== Protein content of human 786-O renal carcinoma cells carrying a non-targeting control shRNA (rows 1–274 of 549) ==

786-O is a cell line from human clear cell renal cell carcinoma that lacks functional VHL, so hypoxia-inducible factor signalling is constantly active. These cells carried a non-targeting control shRNA and served as the reference for knockdown of ANK3, which encodes ankyrin-G, an adaptor that links membrane proteins to the spectrin cytoskeleton. Whole cell lysates were analysed.

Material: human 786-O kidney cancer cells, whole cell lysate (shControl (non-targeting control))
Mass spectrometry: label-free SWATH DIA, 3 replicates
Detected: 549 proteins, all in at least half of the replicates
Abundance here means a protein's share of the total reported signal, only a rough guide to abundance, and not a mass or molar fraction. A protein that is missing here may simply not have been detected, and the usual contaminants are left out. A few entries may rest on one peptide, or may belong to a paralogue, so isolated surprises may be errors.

gene	name	share (%)
H4C1	Histone H4	3.1
VIM	Vimentin	2.2
CLTC	Clathrin heavy chain 1	2.2
GAPDH	Glyceraldehyde-3-phosphate dehydrogenase	2
ACTG1	Actin, cytoplasmic 2	1.8
EEF2	Elongation factor 2	1.5
PLEC	Plectin	1.5
H1-2	Histone H1.2	1.3
GLS	Glutaminase kidney isoform, mitochondrial	1.2
ALDOA	Fructose-bisphosphate aldolase A	1.1
FLNA	Filamin-A	1
TLN1	Talin-1	0.94
AHNAK	Neuroblast differentiation-associated protein AHNAK	0.84
MYH9	Myosin-9	0.82
SPTBN1	Spectrin beta chain, non-erythrocytic 1	0.79
HSPB1	Heat shock protein beta-1	0.75
HNRNPA2B1	Heterogeneous nuclear ribonucleoproteins A2/B1	0.7
HSPA8	Heat shock cognate 71 kDa protein	0.66
HSP90B1	Endoplasmin	0.64
HSPE1	10 kDa heat shock protein, mitochondrial	0.64
PKM	Pyruvate kinase PKM	0.63
RPS6	Small ribosomal subunit protein eS6	0.63
ATP5F1A	ATP synthase F(1) complex subunit alpha, mitochondrial	0.62
LDHB	L-lactate dehydrogenase B chain	0.59
HSPD1	60 kDa heat shock protein, mitochondrial	0.58
FSCN1	Fascin	0.58
FLNB	Filamin-B	0.55
MDH2	Malate dehydrogenase, mitochondrial	0.54
TPI1	Triosephosphate isomerase	0.54
HSP90AA1	Heat shock protein HSP 90-alpha	0.53
HSP90AB1	Heat shock protein HSP 90-beta	0.53
ENO1	Alpha-enolase	0.52
RPS20	Small ribosomal subunit protein uS10	0.51
NACA	Nascent polypeptide-associated complex subunit alpha, muscle-specific form	0.51
DDX3X	ATP-dependent RNA helicase DDX3X	0.47
CCT8	T-complex protein 1 subunit theta	0.47
RPS2	Small ribosomal subunit protein uS5	0.46
CCT4	T-complex protein 1 subunit delta	0.46
PGK1	Phosphoglycerate kinase 1	0.45
TKT	Transketolase	0.44
MSN	Moesin	0.44
WDR1	WD repeat-containing protein 1	0.44
PRKDC	DNA-dependent protein kinase catalytic subunit	0.43
FN1	Fibronectin	0.43
PRDX1	Peroxiredoxin-1	0.42
PGAM1	Phosphoglycerate mutase 1	0.42
LMNA	Prelamin-A/C	0.42
DARS1	Aspartate--tRNA ligase, cytoplasmic	0.4
CCT2	T-complex protein 1 subunit beta	0.4
ACLY	ATP-citrate synthase	0.39
ANXA5	Annexin A5	0.39
CTSD	Cathepsin D	0.39
EEF1A1	Elongation factor 1-alpha 1	0.38
ANXA4	Annexin A4	0.37
PABPC1	Polyadenylate-binding protein 1	0.37
DDOST	Dolichyl-diphosphooligosaccharide--protein glycosyltransferase 48 kDa subunit	0.37
PGD	6-phosphogluconate dehydrogenase, decarboxylating	0.36
ANXA1	Annexin A1	0.36
PLIN3	Perilipin-3	0.36
CAPG	Macrophage-capping protein	0.35
RPL7	Large ribosomal subunit protein uL30	0.35
RAN	GTP-binding nuclear protein Ran	0.34
CCT5	T-complex protein 1 subunit epsilon	0.34
KPNB1	Importin subunit beta-1	0.34
YWHAZ	14-3-3 protein zeta/delta	0.34
CLSTN1	Calsyntenin-1	0.33
PSMA7	Proteasome subunit alpha type-7	0.33
ADAMTSL3	ADAMTS-like protein 3	0.33
GLUD1	Glutamate dehydrogenase 1, mitochondrial	0.32
RPL14	Large ribosomal subunit protein eL14	0.32
IQGAP1	Ras GTPase-activating-like protein IQGAP1	0.32
ITGA3	Integrin alpha-3	0.31
TALDO1	Transaldolase	0.3
RPS3A	Small ribosomal subunit protein eS1	0.3
RPS27A	Ubiquitin-ribosomal protein eS31 fusion protein	0.3
HSPA5	Endoplasmic reticulum chaperone BiP	0.29
HNRNPM	Heterogeneous nuclear ribonucleoprotein M	0.29
CCT3	T-complex protein 1 subunit gamma	0.28
GPI	Glucose-6-phosphate isomerase	0.28
UBA1	Ubiquitin-like modifier-activating enzyme 1	0.28
CKAP4	Cytoskeleton-associated protein 4	0.28
PPIB	Peptidyl-prolyl cis-trans isomerase B	0.28
PPIA	Peptidyl-prolyl cis-trans isomerase A	0.27
ALDH18A1	Delta-1-pyrroline-5-carboxylate synthase	0.27
CRYZ	Quinone oxidoreductase	0.27
RPL27	Large ribosomal subunit protein eL27	0.27
EEF1G	Elongation factor 1-gamma	0.27
TGM2	Protein-glutamine gamma-glutamyltransferase 2	0.26
HNRNPK	Heterogeneous nuclear ribonucleoprotein K	0.26
RAB11B	Ras-related protein Rab-11B	0.25
PPP1CB	Serine/threonine-protein phosphatase PP1-beta catalytic subunit	0.25
DPYSL3	Dihydropyrimidinase-related protein 3	0.25
RPS8	Small ribosomal subunit protein eS8	0.25
PRDX2	Peroxiredoxin-2	0.25
CAP1	Adenylyl cyclase-associated protein 1	0.24
RACK1	Small ribosomal subunit protein RACK1	0.24
ITGB1	Integrin beta-1	0.24
PHB1	Prohibitin 1	0.24
HSPA1B	Heat shock 70 kDa protein 1B	0.23
VCL	Vinculin	0.23
AHCY	Adenosylhomocysteinase	0.23
VDAC1	Non-selective voltage-gated ion channel VDAC1	0.22
STAT1	Signal transducer and activator of transcription 1-alpha/beta	0.22
LRRC59	Leucine-rich repeat-containing protein 59	0.22
RPL13	Large ribosomal subunit protein eL13	0.22
DDX19B	ATP-dependent RNA helicase DDX19B	0.21
XRCC6	X-ray repair cross-complementing protein 6	0.21
COL6A3	Collagen alpha-3(VI) chain	0.21
DHX9	ATP-dependent RNA helicase A	0.21
EIF4A1	Eukaryotic initiation factor 4A-I	0.2
RPL18A	Large ribosomal subunit protein eL20	0.2
CCT7	T-complex protein 1 subunit eta	0.2
NNT	NAD(P) transhydrogenase, mitochondrial	0.2
MVP	Major vault protein	0.2
RPL8	Large ribosomal subunit protein uL2	0.2
TAGLN2	Transgelin-2	0.2
SMC2	Structural maintenance of chromosomes protein 2	0.2
AKR1B1	Aldo-keto reductase family 1 member B1	0.2
FKBP4	Peptidyl-prolyl cis-trans isomerase FKBP4	0.2
SND1	Staphylococcal nuclease domain-containing protein 1	0.2
ATP1A1	Sodium/potassium-transporting ATPase subunit alpha-1	0.19
MYL6	Myosin light polypeptide 6	0.19
HSPA9	Stress-70 protein, mitochondrial	0.19
PYGB	Glycogen phosphorylase, brain form	0.19
HSPH1	Heat shock protein 105 kDa	0.19
PFN1	Profilin-1	0.19
TARS1	Threonine--tRNA ligase 1, cytoplasmic	0.18
RPS14	Small ribosomal subunit protein uS11	0.18
REEP5	Receptor expression-enhancing protein 5	0.18
RPL26	Large ribosomal subunit protein uL24	0.18
CS	Citrate synthase, mitochondrial	0.18
TFRC	Transferrin receptor protein 1	0.18
RPL3	Large ribosomal subunit protein uL3	0.18
KRT8	Keratin, type II cytoskeletal 8	0.18
RPL4	Large ribosomal subunit protein uL4	0.17
MTHFD1	C-1-tetrahydrofolate synthase, cytoplasmic	0.17
TUFM	Elongation factor Tu, mitochondrial	0.17
RPL7A	Large ribosomal subunit protein eL8	0.17
PDIA6	Protein disulfide-isomerase A6	0.17
HLA-A	HLA class I histocompatibility antigen, A alpha chain	0.17
PFKP	ATP-dependent 6-phosphofructokinase, platelet type	0.17
FASN	Fatty acid synthase	0.17
APOL2	Apolipoprotein L2	0.16
SSBP1	Single-stranded DNA-binding protein, mitochondrial	0.16
ACTN4	Alpha-actinin-4	0.16
GOT2	Aspartate aminotransferase, mitochondrial	0.16
PSMD3	26S proteasome non-ATPase regulatory subunit 3	0.16
RPS24	Small ribosomal subunit protein eS24	0.16
ATIC	Bifunctional purine biosynthesis protein ATIC	0.16
SERPINE1	Plasminogen activator inhibitor 1	0.16
PDIA4	Protein disulfide-isomerase A4	0.15
PDIA3	Protein disulfide-isomerase A3	0.15
RPL17	Large ribosomal subunit protein uL22	0.15
FBL	rRNA 2'-O-methyltransferase fibrillarin	0.15
RBMX	RNA-binding motif protein, X chromosome	0.15
RPS13	Small ribosomal subunit protein uS15	0.15
UGDH	UDP-glucose 6-dehydrogenase	0.15
PSAP	Prosaposin	0.15
EZR	Ezrin	0.15
RTCB	RNA-splicing ligase RtcB homolog	0.14
NME2	Nucleoside diphosphate kinase B	0.14
MAP4	Microtubule-associated protein 4	0.14
RPL30	Large ribosomal subunit protein eL30	0.14
PRDX6	Peroxiredoxin-6	0.14
ANXA6	Annexin A6	0.14
RPS3	Small ribosomal subunit protein uS3	0.14
ACTR3	Actin-related protein 3	0.14
CSRP1	Cysteine and glycine-rich protein 1	0.14
SYNCRIP	Heterogeneous nuclear ribonucleoprotein Q	0.14
EIF3L	Eukaryotic translation initiation factor 3 subunit L	0.14
GDI2	Rab GDP dissociation inhibitor beta	0.14
SEPTIN9	Septin-9	0.14
SHMT2	Serine hydroxymethyltransferase, mitochondrial	0.13
CFL1	Cofilin-1	0.13
PSMA6	Proteasome subunit alpha type-6	0.13
RPS18	Small ribosomal subunit protein uS13	0.13
RPL18	Large ribosomal subunit protein eL18	0.13
NUDC	Nuclear migration protein nudC	0.13
ACTN1	Alpha-actinin-1	0.13
PDLIM5	PDZ and LIM domain protein 5	0.13
ATP5PO	ATP synthase peripheral stalk subunit OSCP, mitochondrial	0.13
RPS16	Small ribosomal subunit protein uS9	0.13
HM13	Signal peptide peptidase	0.13
PLOD2	Procollagen-lysine,2-oxoglutarate 5-dioxygenase 2	0.13
ATP5F1B	ATP synthase F(1) complex subunit beta, mitochondrial	0.13
CPNE1	Copine-1	0.12
CYCS	Cytochrome c	0.12
RPL6	Large ribosomal subunit protein eL6	0.12
VCP	Transitional endoplasmic reticulum ATPase	0.12
NONO	Non-POU domain-containing octamer-binding protein	0.12
NOP58	Nucleolar protein 58	0.12
GART	Trifunctional purine biosynthetic protein adenosine-3	0.12
PRDX5	Peroxiredoxin-5, mitochondrial	0.12
OAT	Ornithine aminotransferase, mitochondrial	0.12
SCN10A	Sodium channel protein type 10 subunit alpha	0.12
CFAP298	Cilia- and flagella-associated protein 298	0.12
S100A11	Protein S100-A11	0.12
DIAPH1	Protein diaphanous homolog 1	0.11
UBE2N	Ubiquitin-conjugating enzyme E2 N	0.11
ANXA2	Annexin A2	0.11
GTF2I	General transcription factor II-I	0.11
IDH1	Isocitrate dehydrogenase [NADP] cytoplasmic	0.11
RPN1	Dolichyl-diphosphooligosaccharide--protein glycosyltransferase subunit 1	0.11
HNRNPU	Heterogeneous nuclear ribonucleoprotein U	0.11
HDLBP	Vigilin	0.11
PSMA4	Proteasome subunit alpha type-4	0.11
RAB2A	Ras-related protein Rab-2A	0.11
RPL5	Large ribosomal subunit protein uL18	0.11
SLC25A6	ADP/ATP translocase 3	0.11
RPL24	Large ribosomal subunit protein eL24	0.11
RPS15A	Small ribosomal subunit protein uS8	0.11
MAP3K4	Mitogen-activated protein kinase kinase kinase 4	0.11
RTN4	Reticulon-4	0.11
EIF3C	Eukaryotic translation initiation factor 3 subunit C	0.11
EIF2S2	Eukaryotic translation initiation factor 2 subunit 2	0.11
BASP1	Brain acid soluble protein 1	0.11
TXNDC5	Thioredoxin domain-containing protein 5	0.11
SFPQ	Splicing factor, proline- and glutamine-rich	0.1
RPL15	Large ribosomal subunit protein eL15	0.1
XRCC5	X-ray repair cross-complementing protein 5	0.1
RPL10	Large ribosomal subunit protein uL16	0.1
DHCR24	Delta(24)-sterol reductase	0.1
YWHAB	14-3-3 protein beta/alpha	0.1
BST2	Bone marrow stromal antigen 2	0.1
HSPG2	Basement membrane-specific heparan sulfate proteoglycan core protein	0.1
LGALS1	Galectin-1	0.1
RPL23	Large ribosomal subunit protein uL14	0.099
RAB5C	Ras-related protein Rab-5C	0.098
HNRNPC	Heterogeneous nuclear ribonucleoproteins C1/C2	0.098
RBM14	RNA-binding protein 14	0.098
ARF4	ADP-ribosylation factor 4	0.098
NCEH1	Neutral cholesterol ester hydrolase 1	0.098
TGFBI	Transforming growth factor-beta-induced protein ig-h3	0.098
KARS1	Lysine--tRNA ligase	0.098
PCBP2	Poly(rC)-binding protein 2	0.097
MTCH2	Mitochondrial carrier homolog 2	0.097
SLC25A3	Solute carrier family 25 member 3	0.097
HPCAL1	Hippocalcin-like protein 1	0.097
YARS1	Tyrosine--tRNA ligase, cytoplasmic	0.095
MAPK1	Mitogen-activated protein kinase 1	0.094
P4HB	Protein disulfide-isomerase	0.094
RPL13A	Large ribosomal subunit protein uL13	0.094
MDH1	Malate dehydrogenase, cytoplasmic	0.093
H1-5	Histone H1.5	0.093
STT3A	Dolichyl-diphosphooligosaccharide--protein glycosyltransferase subunit STT3A	0.093
H2AJ	Histone H2A.J	0.092
CLIC1	Chloride intracellular channel protein 1	0.089
LONP1	Lon protease homolog, mitochondrial	0.088
KRT18	Keratin, type I cytoskeletal 18	0.088
RPL29	Large ribosomal subunit protein eL29	0.087
COPG1	Coatomer subunit gamma-1	0.086
UBA6	Ubiquitin-like modifier-activating enzyme 6	0.086
UBE2I	SUMO-conjugating enzyme UBC9	0.086
YWHAE	14-3-3 protein epsilon	0.085
H2BC9	Histone H2B type 1-H	0.083
RPS25	Small ribosomal subunit protein eS25	0.083
RPS10	Small ribosomal subunit protein eS10	0.081
RARS1	Arginine--tRNA ligase, cytoplasmic	0.081
SRP14	Signal recognition particle 14 kDa protein	0.08
SARS1	Serine--tRNA ligase, cytoplasmic	0.08
CDC37	Hsp90 co-chaperone Cdc37	0.08
H2BC19P	Putative histone H2B type 2-D	0.08
PSMC2	26S proteasome regulatory subunit 7	0.08
ILF2	Interleukin enhancer-binding factor 2	0.079
ATP6V1C1	V-type proton ATPase subunit C 1	0.079
SNX3	Sorting nexin-3	0.079
YWHAG	14-3-3 protein gamma	0.079
RAB13	Ras-related protein Rab-13	0.078
VASP	Vasodilator-stimulated phosphoprotein	0.078
DYNC1H1	Cytoplasmic dynein 1 heavy chain 1	0.077
TIMM50	Mitochondrial import inner membrane translocase subunit TIM50	0.077
GSTO1	Glutathione S-transferase omega-1	0.076
CCT6A	T-complex protein 1 subunit zeta	0.076
LRPPRC	Leucine-rich PPR motif-containing protein, mitochondrial	0.076

Cytoskeletal and adhesion proteins such as vimentin, plectin, filamins, talin, AHNAK and non-muscle myosin-9 rank high, alongside glycolytic enzymes including GAPDH, aldolase A, pyruvate kinase and enolase, as expected for a mesenchymal-like carcinoma line. The kidney-type mitochondrial glutaminase is also prominent.